# GLYMA_05G043200 RRM domain-containing protein in Glycine max

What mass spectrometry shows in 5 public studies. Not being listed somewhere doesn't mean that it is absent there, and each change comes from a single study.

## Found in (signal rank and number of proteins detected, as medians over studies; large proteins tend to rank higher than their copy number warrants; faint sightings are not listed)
- leaf (Glycine max with Tetranychus urticae) | rank 230 of 840 (1 study)
- leaf | rank 360 of 1800 (3 studies, 290 to 470)
- tofu | rank 820 of 1300 (1 study)
- root | rank 2000 of 5500 (1 study)

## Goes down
- roots including hypocotyl of 4-day-old soybean seedlings, cultivar Enrei; flooding (2 days) vs non-flooded, in wild type: 2.3x (n=3)